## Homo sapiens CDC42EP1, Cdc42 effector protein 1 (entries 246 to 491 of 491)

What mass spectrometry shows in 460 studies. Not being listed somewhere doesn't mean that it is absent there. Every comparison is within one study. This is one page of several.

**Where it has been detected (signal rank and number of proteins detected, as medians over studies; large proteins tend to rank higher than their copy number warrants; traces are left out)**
pericytes [no. 4300 of 6500 (1 study)]
induced pluripotent stem cells [no. 4700 of 7900 (2 studies, 4400 to 5100)]
MCF10A cells [no. 4600 of 7400 (3 studies, 3600 to 4700)]
N/TERT-1 keratinocytes [no. 4500 of 6900 (1 study)]
colon organoids [no. 4700 of 7500 (1 study)]
renal proximal tubular epithelial cells (Homo sapiens with BK polyomavirus) [no. 4700 of 7500 (1 study)]
proximal tubular epithelial cells [no. 4300 of 6400 (1 study)]
SW480 cells [no. 5100 of 8800 (2 studies, 4600 to 5600)]
urothelial cells (Homo sapiens with BK polyomavirus) [no. 4700 of 7500 (1 study)]
prefrontal cortex [no. 5100 of 8500 (1 study)]
cerebral organoids [no. 4700 of 7200 (2 studies, 4400 to 4900)]
RCC4 cells [no. 4400 of 6300 (1 study)]
urothelial cells [no. 4800 of 7500 (1 study)]
HCT116 cells [no. 5100 of 8300 (5 studies, 4300 to 5200)]
renal proximal tubular epithelial cells [no. 4900 of 7500 (1 study)]
A549 cells [no. 4900 of 7700 (4 studies, 3600 to 6500)]
MCF-7 cells [no. 5000 of 7800 (5 studies, 2000 to 5400)]
Calu-3 cells (Homo sapiens with Severe acute respiratory syndrome coronavirus 2) [no. 4900 of 7500 (2 studies, 4900 to 5000)]
melanoma [no. 4900 of 7300 (1 study)]
HFFF-TERT fibroblasts (Homo sapiens with human cytomegalovirus) [no. 4900 of 7300 (1 study)]
pancreatic neuroendocrine neoplasm [no. 4800 of 7000 (1 study)]
liver metastasis [no. 4900 of 7000 (1 study)]
HT-29 cells [no. 5300 of 8300 (4 studies, 4100 to 6200)]
hESC-derived organoids [no. 5000 of 7200 (1 study)]
T-REx-293 cells [no. 5800 of 8900 (1 study)]
SW1463 cells [no. 5700 of 8600 (1 study)]
embryonic stem cells [no. 6100 of 9000 (1 study)]
SK-MEL-28 cells [no. 6700 of 11000 (1 study)]

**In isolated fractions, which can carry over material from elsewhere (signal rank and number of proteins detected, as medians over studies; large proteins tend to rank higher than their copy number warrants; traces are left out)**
brain white matter, myelin [no. 1300 of 4600 (1 study)]
foreskin fibroblasts, cytoplasm [no. 1500 of 5900 (1 study)]
IMR-90 cells, insoluble fraction [no. 2200 of 7300 (1 study)]

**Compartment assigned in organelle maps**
plasma membrane (UniProt gives endomembrane system and cytoplasm) [HFFF2 cells, fibroblasts, HEK293 cells, A549 cells]

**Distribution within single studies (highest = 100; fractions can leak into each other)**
endometrium cancer cell lines 100, soft tissue cancer cell lines 99, kidney cancer cell lines 92, stomach cancer cell lines 86, down to haematopoietic and lymphoid cancer cell lines 17
HCC1569 cells 100, HCC70 cells 78, BT-549 cells 72, HCC1937 cells 52, down to MCF7 cells 21
MDA-MB-157 cells 100, SUM149PT cells 86, HCC1143 cells 65, BT-20 cells 50, down to MCF7 cells 19
hepatic stellate cells 100, liver sinusoidal endothelial cells 56, hepatocytes 10, Kupffer cells 6
foreskin fibroblasts 100, embryoid bodies 36, induced pluripotent stem cells 20
foreskin fibroblasts 100, embryoid bodies 63, embryonic stem cells 48
RPMI-7951 cells 100, SK-MEL-1 cells 6, A375 cells 5, G-361 cells 5
SU.86.86 cells 100, KYSE-270 cells 78
iPSC-derived endothelial cells 100, HUVEC 51, induced pluripotent stem cells 2
CAL-33 cells 100, HEK293T cells 53, Jurkat cells 19, SK-N-AS cells 6
white adipose tissue 100, adipocytes 72, stromal vascular fraction 42
RPE1 cells 100, U2OS cells 78, HEK293T cells 35, HCT116 cells 24
Hep3B cells 100, SNU-387 cells 75, Huh7 cells 51, SNU-182 cells 40, down to HuH-6 cells 5
SK-MEL-147 cells 100, BLM cells 81, LPS141 cells 54, A431 cells 51, down to MCF7 cells 6
Hep3B cells 100, SNU-387 cells 75, Huh7 cells 51, SNU-182 cells 40, down to Huh-6 cells 5
GIN31 cells membranes 100, GIN8 cells membranes 64, GIN28 cells membranes 31
BT-549 cells 100, MCF10A cells 19, MDA-MB-231 cells 14

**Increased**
human ASC/TERT1 adipose-derived mesenchymal stem cells carrying a control shRNA vector; osteogenic induction for 14 days vs growth medium (day 0), control shRNA cells: 1.6× (n=3)
primary normal human bronchial epithelial cells (NHBE) grown in culture; DZNep vs vehicle, mock-infected: 1.6× (n=6)
primary normal human bronchial epithelial cells (NHBE) grown in culture; SARS-CoV-2 infection vs mock, both vehicle-treated: 1.8× (n=6)
human BT-549 breast cancer cells vs human MCF-10A breast epithelial cells; BT-549 triple-negative breast cancer cells vs non-tumorigenic MCF-10A cells: 5.3× (n=9)
human Calu-3 lung adenocarcinoma cells; alpha variant SARS-CoV-2 (7 days) vs not infected: 1.3× (n=3)
human DU145 prostate cancer cells; GC7 vs untreated: 1.8× (n=3)
embryoid bodies differentiated from human hi12 iPSCs vs human hi12 induced pluripotent stem cells; embryoid bodies vs iPSCs: 1.7× (n=3)
embryoid bodies differentiated from human HS980 embryonic stem cells vs human HS980 embryonic stem cells; embryoid body differentiation vs undifferentiated stem cells: 1.9× (n=3)
esophageal biopsies from humans; Barrett's esophagus vs normal esophagus: 2.5× (n=5)
human HEK293 Flp-In T-REx cells; ATP5MG-tFT expression vs no fusion protein: 2.8× (n=4)
human HEK293 Flp-In T-REx cells; ATP5MG-tFT vs ILE-Deg-tFT expression: 2.2× (n=4)
human HEK293 cells; COX6B1 knockout vs wild type: 1.6× (n=3)
human HEK293 cells; ATP5F1B knockout vs wild type: 1.9× (n=3)
human HEK293 cells; SDHA knockout vs control: 2.7× (n=3)
human HEK293 wild-type cells; hypoxia (1% O2, 1 week) vs normoxia (21% O2): 2.9× (n=3)
human HEK cells with inducible His-tagged SPG7; doxycycline-induced SPG7 E409Q vs uninduced (DMSO): 1.8× (n=5)
human HEK293T cells; cPDS vs untreated: 1.5× (n=5)
human HEK293T cells; DMAC1 knockout vs wild type: 2.9× (n=3)
human HEK293T cells; FOXRED1 knockout vs wild type: 1.6× (n=3)
human HEK293T cells; NDUFA8 knockout vs wild type: 2.6× (n=3)
human HEK293T cells; NDUFAF1 knockout vs wild type: 2.3× (n=3); this study has 7 more such comparisons
human Huh7 cells; 10 µM DUBTAC A1 (48 h) vs DMSO: 1.8× (n=3)
induced hepatocytes differentiated from human iPSCs in culture vs human induced pluripotent stem cells; induced hepatocytes vs iPSCs, both control: 1.7× (n=5)
human hiPSC-derived Ngn2-induced neurons vs human hiPSCs; Ngn2-induced neurons (18 days) vs hiPSCs: 9.3× (n=2)
laser-microdissected inner epidermis (excluding stratum corneum) of human skin biopsies; lesional psoriasis skin vs healthy control skin: 1.5× (n=8)
human iPSC-derived endothelial cells vs human induced pluripotent stem cells; iPSC-derived endothelial cells (day 21) vs undifferentiated iPSCs: 43× (n=3)
human induced pluripotent stem cells differentiated into keratinocytes in culture; day 17 of differentiation vs day 0: 2× (n=5)
human Ff-I01 iPSCs differentiated into hepatocyte-like cells in 2D culture; day 4 of differentiation vs day 0 iPSCs: 2× (n=2)
human Ff-I01 iPSCs differentiated into hepatocyte-like cells in 2D culture; day 17 of differentiation vs day 0 iPSCs: 5.5× (n=2)
human Ff-I01 iPSCs differentiated into hepatocyte-like cells in 2D culture; day 21 of differentiation vs day 0 iPSCs: 4.7× (n=3)
human MCF7 breast cancer cells; tamoxifen-resistant (TAMR) vs parental, both serum-starved and unstimulated: 1.7× (n=3)
human MDA-MB-231 triple-negative breast cancer cells; TR-57 (150 nM, 48 h) vs DMSO vehicle: 1.7× (n=11)
human OMM2.5 uveal melanoma cells expressing Cas9 with a doxycycline-inducible CDS2 sgRNA; doxycycline-induced CDS2 knockout vs DMSO vehicle: 1.9× (n=3)
pancreatic cells differentiated in vitro from human embryonic stem cell line HUES8; day 59 duct-like organoids vs day 13 pancreatic progenitors: 1.4× (n=3)
human PaTu-8902 pancreatic cancer cells; 5 uM brequinar (7 days) vs DMSO: 1.7× (n=3)
human ReNcell neural stem cells differentiated into neurons; day 3 vs day 0 of neuronal induction, 2D culture: 1.5× (n=2)
human ReNcell neural stem cells differentiated into neurons; day 8 vs day 0 of neuronal induction, 2D culture: 1.3× (n=2)
human ReNcell neural stem cells differentiated into neurons; day 18 vs day 0 of neuronal induction, 2D culture: 1.4× (n=2)
human induced pluripotent stem cell-derived retinal pigment epithelium monolayers; 48 h after enzymatic dissociation vs undissociated monolayer: 1.3× (n=3)
human SH-SY5Y neuroblastoma cells; FT671 vs DMSO, undifferentiated: quantified only in Undiff FT671 (n=3)
human SH-SY5Y neuroblastoma cells; differentiation for 10 days vs undifferentiated, wild type: 1.7× (n=3)
human SW620 colorectal adenocarcinoma cells vs human SW480 colorectal adenocarcinoma cells; SW620 vs SW480 cells: 2× (n=3)
human U-2 OS osteosarcoma cells; 32 °C vs 37 °C in CPSF6 knockdown cells: 1.5× (n=4)

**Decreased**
human 22Rv1 prostate cancer cells vs human RWPE-1 benign prostate epithelial cells; 22Rv1 prostate cancer cells vs benign RWPE-1 cells, both in MEM: quantified only in RWPE-1 MEM (n=3)
human A1847 ovarian cancer cells; dBET6-resistant vs parental: 1.6× (n=4)
human A375 melanoma cells; riboflavin-deficient vs 1 µM riboflavin medium, 144 h: 1.9× (n=5)
human A549-ACE2 cells; SARS-CoV-2 infection (24 h) vs mock: 1.9× (n=4)
adrenal gland tissue from children; adrenocortical tumour vs normal adrenal tissue: 2× (n=32)
cultured human cells; FBL knockdown vs scrambled control, 48 h: 1.4× (n=3)
cultured human cells; FBL knockdown vs scrambled control, 96 h: 1.7× (n=3)
normal human dermal fibroblasts cultured in vitro; conversion into adipocyte-like cells vs non-converted fibroblasts: 4.2× (n=6)
human neural stem cells differentiated in culture for 14 days vs human neural stem cells in culture; 14 days of differentiation (PBS) vs undifferentiated: 2.2× (n=3)
adipocytes differentiated in culture from stromal vascular fraction cells of human subcutaneous adipose tissue; rosiglitazone vs solvent control: 3.2× (n=7)
human EW-1 Ewing sarcoma cells with doxycycline-inducible EWSR1-FLI1 shRNA; doxycycline-induced EWSR1-FLI1 knockdown vs untreated: 1.7× (n=3)
human EW-7 Ewing sarcoma cells with doxycycline-inducible EWSR1-FLI1 shRNA; doxycycline-induced EWSR1-FLI1 knockdown vs untreated: 1.5× (n=3)
patient-derived GNS166 glioma stem cells cultured as adherent neural stem cell cultures; 5 µM FRB44 vs untreated: 2.2× (n=4)
patient-derived GNS166 glioma stem cells cultured as adherent neural stem cell cultures; 5 µM FRB56 vs untreated: 2.3× (n=4)
human GSC456 glioblastoma stem cells; YRDC knockdown vs control knockdown, both in high threonine medium: 1.5× (n=4)
human HEK293 cells; FLAG-UPF3A overexpression vs wild type: quantified only in wild type (n=4)
human HEK293 cells; AOX expression in COX6B1 knockout vs COX6B1 knockout: 1.8× (n=3)
human HEK293T cells; chronic heat stress 39 °C for 1 day vs 37 °C, Hsp90α knockout: 1.5× (n=3)
human HEK293T cells; chronic heat stress 39 °C for 1 day vs 37 °C, Hsp90β knockout: 1.6× (n=3)
human HEK293T cells; chronic heat stress 39 °C for 4 days vs 37 °C, Hsp90β knockout: 1.6× (n=3)
human HEK293T cells; MG132 vs DMSO in cysteine-free medium: 1.9× (n=4)
human HFF-1 foreskin fibroblasts; HCMV infection (72 h) vs mock, in wild-type cells: 2.4× (n=4)
human HFF-1 foreskin fibroblasts; HCMV infection (48 h) vs mock, in ZAP knockout cells: 1.7× (n=4)
human HFF-1 foreskin fibroblasts; HCMV infection (72 h) vs mock, in ZAP knockout cells: 2.1× (n=4)
human HT-1080 fibrosarcoma cells; elesclomol with CuCl2 vs vehicle (DMSO): 1.4× (n=3)
human HT-1080 fibrosarcoma cells; RSL3 vs vehicle (DMSO): 1.7× (n=3)
human Huh7 hepatoma cells; MERS-CoV infection (24 h) vs mock: 1.6× (n=3)
human induced pluripotent stem cells 201B7 vs human dermal fibroblasts HDF1388 in culture; iPSC 201B7 vs parental dermal fibroblasts: 12× (n=3)
small extracellular vesicles from the supernatant of human iPSC-derived astrocytes; JC polyomavirus infection (day 21) vs mock infection: 1.7× (n=4)
small extracellular vesicles from the supernatant of human iPSC-derived astrocytes; JC polyomavirus infection (day 28) vs mock infection: 2.1× (n=4)
human jejunal enteroids derived from adult stem cells; apical-out suspension culture vs Matrigel culture, both in differentiation medium for 6 days: 4.2× (n=4)
chronically BRAF-inhibitor adapted human K029A melanoma cells; pitavastatin (24 h) vs DMSO, in LacZ-expressing cells: 1.6× (n=3)
human K562 leukemia cells; CDS2 knockout vs control sgRNA: 2× (n=4)
human LNCaP prostate cancer cells vs human RWPE-1 benign prostate epithelial cells; LNCaP prostate cancer cells vs benign RWPE-1 cells, both in MEM: quantified only in RWPE-1 MEM (n=3)
human MDA-MB-231 breast cancer cells; palbociclib (7 days) vs DMSO, in serum-containing medium: 1.4× (n=2)
human MDA-MB-231 triple-negative breast cancer cells; radioresistant vs parental (radiosensitive): 2.6× (n=3)
human ReNcell neural stem cells differentiated into neurons; day 8 vs day 0 of neuronal induction, 3D culture: 1.4× (n=2)
human ReNcell neural stem cells differentiated into neurons; day 18 vs day 0 of neuronal induction, 3D culture: 1.9× (n=2)
in vitro differentiated human SGBS adipocytes; rosiglitazone vs DMSO (8 days): 1.6× (n=3)
in vitro differentiated human SGBS adipocytes; 10 µM TBBPS vs DMSO (8 days): 1.6× (n=4)
human SNU-C5 colorectal cancer cells; EPEC-1 TirAA infection (2 h) vs uninfected: 1.5× (n=2)
human U251 glioblastoma cells under continuous temozolomide treatment; temozolomide for 10 days vs untreated: 1.6× (n=5)
human umbilical vein endothelial cells (HUVEC) cultured under flow or static conditions; laminar vs oscillatory shear stress: 1.6× (n=4)
laser-microdissected formalin-fixed post-mortem human brain tissue; MS chronic inactive lesion vs control white matter: 15× (n=3)
laser-microdissected formalin-fixed post-mortem human brain tissue; MS chronic inactive lesion vs MS periplaque white matter: 16× (n=3)

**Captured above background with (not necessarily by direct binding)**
PhastID proximity-labeling streptavidin pull-downs from human A549 cells; wild-type KRAS PhastID pull-down vs no-bait control: 110× (n=3)
PhastID proximity-labeling streptavidin pull-downs from human A549 cells; KRAS G12C PhastID pull-down vs no-bait control: 63× (n=3)
PhastID proximity-labeling streptavidin pull-downs from human A549 cells; KRAS G12D PhastID pull-down vs no-bait control: 61× (n=3)
PhastID proximity-labeling streptavidin pull-downs from human A549 cells; KRAS G12V PhastID pull-down vs no-bait control: 34× (n=3)
streptavidin pull-downs of biotinylated proteins from CD9-knockout human A549 lung epithelial cells; CD9-TurboID vs cytosolic TurboID, 30 min biotin: quantified only in CD9 uninfected 30 min (n=3)
streptavidin pull-downs of biotinylated proteins from CD9-knockout human A549 lung epithelial cells; CD9-TurboID vs cytosolic TurboID, 60 min biotin: quantified only in CD9 uninfected 60 min (n=3)
streptavidin pull-downs of biotinylated proteins from CD9-knockout human A549 lung epithelial cells; CD9-TurboID vs cytosolic TurboID, 240 min biotin: quantified only in CD9 uninfected 240 min (n=3)
streptavidin pull-downs from human cells expressing MyrPalm-BirA*; biotin vs no biotin in MyrPalm-BirA* cells: quantified only in MyrPalm plus biotin (n=4)
streptavidin pull-downs from human cells expressing MyrPalm-BirA* vs streptavidin pull-downs from human cells expressing BirA*; MyrPalm-BirA* with biotin vs non-targeted BirA*: quantified only in MyrPalm plus biotin (n=3)
anti-HA pull-downs from human cultured cells arrested in mitosis with nocodazole and treated with BI-2536; PLK1-3HA pull-down vs control pull-down: 13× (n=6)
BirA*-FLAG bait BioID streptavidin pull-downs from human Flp-In T-REx 293 cells; Kir2.1 wild-type BioID vs transmembrane control BioID: 22× (n=3)
anti-HA immunoprecipitates from human HEK293 cells stably expressing GFP or HA-tagged mouse iRhom2; wild-type iRhom2-3xHA pull-down vs GFP control: quantified only in wild-type iRhom2 (n=3)
streptavidin pull-downs from human Flp-In T-REx HEK293 cells expressing BirA* fusion proteins, treated with tetracycline and biotin; EPHB6-BirA*-FLAG pull-down vs YFP-BirA*-FLAG control: 8.4× (n=3)
streptavidin pull-downs of biotinylated proteins from human HEK293 cells; TurboID-CFTR WT pull-down vs non-transfected cells: quantified only in TurboID-CFTR WT (n=4)
streptavidin pull-downs of miniTurbo proximity labelling in human Flp-In T-REx 293 cells; LYN-miniTurbo pull-down vs GFP-miniTurbo, both DMSO: 4.9× (n=3)
Strep affinity pull-downs from human HEK293T cells; TwinStrep-AMPK alpha1 pull-down vs vector control pull-down: 4.2× (n=3)
anti-GFP pull-downs from human HEK293T cells transiently expressing GFP-fusion proteins; GFP-TRIB3 N-terminal deletion pull-down vs GFP alone: 6.3× (n=3)
anti-GFP pull-downs from human HEK293T cells transiently expressing GFP-fusion proteins; GFP-TRIB2 pull-down vs GFP alone: 9.4× (n=3)
Af1521 macrodomain pull-downs from human HEK293T cells expressing YFP-PARP14 vs empty control-bead pull-downs from human HEK293T cells expressing YFP-PARP14; Af1521 beads vs empty beads, with wild-type PARP14 expressed: 2.2× (n=5, technical repeats)
Strep-Tactin pull-downs from human HEK293T cells; AKAP2 pull-down vs empty vector pull-down: 2.2× (n=3)
streptavidin pull-downs from human HEK293 T-REx cells expressing BirA*-FLAG fusions, induced with tetracycline and treated with biotin; EPHA2-BirA*-FLAG BioID vs YFP-BirA*-FLAG control: 10× (n=3)
anti-GFP pull-downs from hTERT-immortalized human umbilical vein endothelial cells; Cdc42-GFP pull-down vs GFP alone, infected with Neisseria meningitidis: quantified only in Cdc42, infected (n=3, technical repeats)
anti-FLAG pull-downs from human Huh7 cells; ATG7(2) pull-down vs empty vector pull-down: 2.8× (n=3)
affinity purifications from immortalized normal human astrocytes; PPP1CB-ALK pull-down vs empty vector pull-down: 2.6× (n=3)
streptavidin pull-downs with biotinylated monobodies from human K562 cell lysate; AS25 monobody pull-down vs HA4 Y87A control monobody pull-down: quantified only in AS25 (n=3)
streptavidin pull-downs of biotinylated proteins from human MRC-5/hTERT lung fibroblasts expressing TurboID fusions; TYK2-TurboID vs TurboID-GFP-NES, both with IFN-α2 for 20 min: quantified only in TYK2 20 min (n=3)
streptavidin pull-downs from a human pancreatic cell line (KP4, Suit-2 or h6c7) expressing BirA* constructs; BirA*-KRasG12V pull-down vs BirA* alone, cells on plastic dishes: quantified only in KRas plastic (n=3)
anti-FLAG pull-downs from human RCC4 cells; Flag-VHL pull-down vs control pull-down: quantified only in Flag-VHL (n=3)
streptavidin pull-downs of biotin-phenol-labeled proteins from human UW228 medulloblastoma cells expressing FRS2 fusions; FRS2-APEX2 pull-down vs FRS2-mNeonGreen no-APEX control, in serum-free medium: 3.1× (n=3)

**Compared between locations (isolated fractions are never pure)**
cortical brain tissue of healthy adult humans; isolated cerebral vessels vs bulk cortical tissue: 4.8× lower (n=4)
Homo sapiens; fibroblasts vs iPSCs: 4.9× higher (n=3)
Homo sapiens; foreskin fibroblasts vs H9 embryonic stem cells: 2× higher (n=3)
Homo sapiens; hepatic stellate cells vs hepatocytes: 10× higher (n=3)
Homo sapiens; HepG2 cells vs PH5CH hepatocytes: 3.1× lower (n=3)
Homo sapiens; HLE cells vs PH5CH hepatocytes: 1.8× lower (n=3)
Homo sapiens; HUVECs vs iPSCs: 21× higher (n=3)
Homo sapiens; KURAMOCHI vs OVSAHO cells: quantified only in KURAMOCHI (n=6)
Homo sapiens; KURAMOCHI vs NIHOVCAR3 cells: 1.5× higher (n=6)
Homo sapiens; liver sinusoidal endothelial cells vs hepatocytes: 5.8× higher (n=3)
Homo sapiens; islets vs exocrine tissue, non-pregnant: 2.2× lower (n=6)
Homo sapiens; whole adipose tissue vs stromal vascular fraction: 2.1× higher (n=7)
laser-microdissected formalin-fixed post-mortem human brain tissue; white matter vs cortex in control brain: 25× higher (n=3)

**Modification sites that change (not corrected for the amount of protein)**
S101 phosphorylation (Q00587): human OVCAR5 ovarian cancer cells; cisplatin for 24 h vs untreated, V5-CT45 cells: 1.9× lower (n=4)
S101 phosphorylation (Q00587): human PANC-1 pancreatic carcinoma cells; vvDD-IL2 vaccinia virus infection vs mock: 1.3× higher (n=4)
S101 phosphorylation (Q00587): human RPE1 epithelial cells; DYRK1B-SFB overexpression (doxycycline, 36 h) vs DYRK1B control line: 1.4× higher (n=2)
S101 phosphorylation (Q00587): human RPE-1 retinal pigment epithelial cells; DYRK1A(WT)-SFB overexpression vs parental: 1.4× higher (n=4)
S101 and/or S113 phosphorylation (Q00587): human foreskin fibroblast HFF-1 cells; monkeypox virus infection (12 h) vs mock: 1.7× lower (n=5)
S106 phosphorylation (Q00587): human ML-1 cells; 10% serum (10 min) vs untreated: 37× lower (n=4)
S106 phosphorylation (Q00587): human RPE1 epithelial cells; DYRK1B-SFB overexpression (doxycycline, 36 h) vs DYRK1B control line: 2.7× higher (n=2)
S113 phosphorylation (Q00587): human A549-ACE2 cells; SARS-CoV-2 infection (24 h) vs mock: 2.3× lower (n=3)
S113 phosphorylation (Q00587): human OVCAR5 ovarian cancer cells; cisplatin for 24 h vs untreated, V5-CT45 cells: 1.7× lower (n=4)
S113 phosphorylation (Q00587): human RPE-1 retinal pigment epithelial cells; kinase-dead DYRK1A(K188R)-SFB vs wild-type DYRK1A-SFB overexpression: 1.5× higher (n=4)
S113 phosphorylation (Q00587): human U251 glioblastoma cells; 10 µM ALGERNON (72 h) vs untreated: 1.7× higher (n=4)
S121 phosphorylation (Q00587): human cardiac myocytes (HCM) in culture; 10% serum (10 min) vs untreated: 1.5× lower (n=4)
S121 phosphorylation (Q00587): human foreskin fibroblast HFF-1 cells; monkeypox virus infection (12 h) vs mock: 1.7× lower (n=5)
S121 phosphorylation (Q00587): human HMEC-1 microvascular endothelial cells; calcium ionophore-derived EVs (30 min) vs PBS: 2× lower (n=3)
S121 phosphorylation (Q00587): human OVCAR5 ovarian cancer cells; cisplatin for 24 h vs untreated, V5 control cells: 2.7× lower (n=4)
S121 phosphorylation (Q00587): human OVCAR5 ovarian cancer cells; cisplatin for 24 h vs untreated, V5-CT45 cells: 3.2× lower (n=4)
S121 phosphorylation (Q00587): human RPE-1 retinal pigment epithelial cells; DYRK1A(WT)-SFB overexpression vs parental: 1.4× higher (n=4)
S121 phosphorylation (Q00587): human RPE-1 retinal pigment epithelial cells; kinase-dead DYRK1A(K188R)-SFB vs wild-type DYRK1A-SFB overexpression: 1.6× lower (n=4)
S121 phosphorylation (Q00587): differentiated human SGBS adipocytes at day 12; 2 µM rosiglitazone vs solvent control: 3.1× lower (n=4)
S143 phosphorylation (Q00587): human MIA PaCa-2 cells; 10% serum (10 min) vs untreated: 40× higher (n=4)
S143 phosphorylation (Q00587): differentiated human SGBS adipocytes at day 12 vs human SGBS preadipocytes; differentiated adipocytes (solvent) vs preadipocytes: 7.7× lower (n=4)
S180 phosphorylation (Q00587): human retinal pigment epithelial cells; okadaic acid vs untreated: 1.4× higher (n=3)
S183 phosphorylation (Q00587): human MIA PaCa-2 cells; 10% serum (10 min) vs untreated: 74× lower (n=4)
S19 phosphorylation (Q00587): human RPE1 epithelial cells; DYRK1B-SFB overexpression (doxycycline, 36 h) vs DYRK1B control line: 1.6× higher (n=2)
S190 phosphorylation (Q00587): human cardiac myocytes (HCM) in culture; 10% serum (10 min) vs untreated: 1.5× lower (n=4)
S190 phosphorylation (Q00587): human HaCaT cells; 10% serum (10 min) vs untreated: 2× lower (n=4)
S190 phosphorylation (Q00587): human ML-1 cells; 10% serum (10 min) vs untreated: 2.1× lower (n=4)
S190 phosphorylation (Q00587): human RPE1 epithelial cells; DYRK1B-SFB overexpression (doxycycline, 36 h) vs DYRK1B control line: 1.7× lower (n=2)
S192 phosphorylation (Q00587): human A549-ACE2 cells; SARS-CoV-2 infection (24 h) vs mock: 2.6× lower (n=3)
S192 phosphorylation (Q00587): human NCI-H358 lung cancer cells; MRTX1257 (24 h) vs DMSO: 1.6× lower (n=4)
S192 phosphorylation (Q00587): human foreskin fibroblast HFF-1 cells; monkeypox virus infection (12 h) vs mock: 2.3× lower (n=5)
S192 phosphorylation (Q00587): differentiated human SGBS adipocytes at day 12; 2 µM rosiglitazone vs solvent control: 2.2× lower (n=4)
S192 phosphorylation (Q00587): differentiated human SGBS adipocytes at day 12 vs human SGBS preadipocytes; differentiated adipocytes (solvent) vs preadipocytes: 1.9× lower (n=4)
S192 phosphorylation (Q00587): human pluripotent stem cells differentiating into cerebral organoids; 8 days vs 0 min of differentiation: 1.6× higher (n=4)
S195 phosphorylation (Q00587): human foreskin fibroblast HFF-1 cells; monkeypox virus infection (12 h) vs mock: 2.3× lower (n=5)
S195 phosphorylation (Q00587): differentiated human SGBS adipocytes at day 12; 2 µM rosiglitazone vs solvent control: 2.1× higher (n=4)
S195 phosphorylation (Q00587): differentiated human SGBS adipocytes at day 12 vs human SGBS preadipocytes; differentiated adipocytes (solvent) vs preadipocytes: 10× lower (n=4)
S195 phosphorylation (Q00587): human U251 glioblastoma cells carrying doxycycline-inducible shRNA; DYRK1A knockdown (doxycycline 72 h) vs same cells without doxycycline: 2.7× lower (n=4)
S302 phosphorylation (Q00587): human NCI-H358 lung cancer cells; MRTX1257 (24 h) vs DMSO: 1.4× lower (n=4)
S302 phosphorylation (Q00587): human retinal pigment epithelial cells; USP7 inhibitor (2 h) vs untreated: 1.7× lower (n=3)
S302 phosphorylation (Q00587): human retinal pigment epithelial cells; USP7 inhibitor (4 h) vs untreated: 1.5× lower (n=2)
S350 phosphorylation (Q00587): human BT-474 cells; 10% serum (10 min) vs untreated: 2.1× lower (n=4)
S350 phosphorylation (Q00587): human ML-1 cells; 10% serum (10 min) vs untreated: 6.6× lower (n=4)
S350 phosphorylation (Q00587): human PANC-1 pancreatic carcinoma cells; vvDD-IL2 vaccinia virus infection vs mock: 2× lower (n=4)
S350 phosphorylation (Q00587): human retinal pigment epithelial cells; okadaic acid vs untreated: 1.6× lower (n=3)
S350 phosphorylation (Q00587): differentiated human SGBS adipocytes at day 12 vs human SGBS preadipocytes; differentiated adipocytes (solvent) vs preadipocytes: 2.3× higher (n=4)
S350 and/or S353 phosphorylation (Q00587): human U251 glioblastoma cells; 10 µM ALGERNON (72 h) vs untreated: 2.3× lower (n=4)
S353 phosphorylation (Q00587): human OVCAR-8 ovarian cancer cells; brigatinib (2.5 µM, 1 h) vs untreated: 2.3× lower (n=3)
S353 phosphorylation (Q00587): human OVCAR-8 ovarian cancer cells; brigatinib (2.5 µM, 24 h) vs untreated: 2× lower (n=3)
S353 phosphorylation (Q00587): human PANC-1 pancreatic carcinoma cells; vvDD-IL2 vaccinia virus infection vs mock: 1.8× lower (n=4)
S65 phosphorylation (Q00587): human BT-474 cells; 10% serum (10 min) vs untreated: 5.3× higher (n=4)
S70 phosphorylation (Q00587): differentiated human SGBS adipocytes at day 12; 2 µM rosiglitazone vs solvent control: quantified only in solvent (n=4)
S70 phosphorylation (Q00587): differentiated human SGBS adipocytes at day 12 vs human SGBS preadipocytes; differentiated adipocytes (solvent) vs preadipocytes: quantified only in solvent (n=4)
S73 and/or S77 phosphorylation (Q00587): differentiated human SGBS adipocytes at day 12; 2 µM rosiglitazone vs solvent control: quantified only in solvent (n=4)
S73 and/or S77 phosphorylation (Q00587): differentiated human SGBS adipocytes at day 12 vs human SGBS preadipocytes; differentiated adipocytes (solvent) vs preadipocytes: 6.2× higher (n=4)
S77 phosphorylation (Q00587): human HaCaT cells; 10% serum (10 min) vs untreated: 5× lower (n=4)
S77 phosphorylation (Q00587): human MCF7 breast cancer cells; long-term estrogen-deprived (LTED) cells in their own estrogen-free medium vs parental cells in normal medium: 4.6× lower (n=3)
T162 phosphorylation (Q00587): human ML-1 cells; 10% serum (10 min) vs untreated: 39× lower (n=4)
T34 phosphorylation (Q00587): human HaCaT cells; 10% serum (10 min) vs untreated: 2.3× higher (n=4)
T34 phosphorylation (Q00587): human ML-1 cells; 10% serum (10 min) vs untreated: 2× higher (n=4)
T34 phosphorylation (Q00587): human RPE-1 retinal pigment epithelial cells; DYRK1A(WT)-SFB overexpression vs parental: 1.7× higher (n=4)
T34 phosphorylation (Q00587): human RPE-1 retinal pigment epithelial cells; kinase-dead DYRK1A(K188R)-SFB vs wild-type DYRK1A-SFB overexpression: 1.3× lower (n=4)
T34 phosphorylation (Q00587): differentiated human SGBS adipocytes at day 12 vs human SGBS preadipocytes; differentiated adipocytes (solvent) vs preadipocytes: 28× lower (n=4)
T367 phosphorylation (Q00587): human retinal pigment epithelial cells; USP7 inhibitor (2 h) vs untreated: 1.9× higher (n=3)
T367 phosphorylation (Q00587): human retinal pigment epithelial cells; USP7 inhibitor (4 h) vs untreated: 1.9× higher (n=2)
T367 phosphorylation (Q00587): human retinal pigment epithelial cells; okadaic acid vs untreated: 1.7× higher (n=3)
T367 phosphorylation (Q00587): differentiated human SGBS adipocytes at day 12; 2 µM rosiglitazone vs solvent control: 1.8× lower (n=4)